**Xenopus laevis Alpha-1,4 glucan phosphorylase (pygl.S)**

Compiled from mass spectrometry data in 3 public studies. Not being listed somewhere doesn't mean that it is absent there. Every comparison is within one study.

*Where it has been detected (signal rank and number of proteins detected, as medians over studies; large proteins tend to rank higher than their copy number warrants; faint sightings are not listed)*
- oocytes: no. 93 of 5100 (1 study)
- blastomeres: no. 23 of 100 (1 study)
- animal cap blastomeres: no. 220 of 740 (1 study)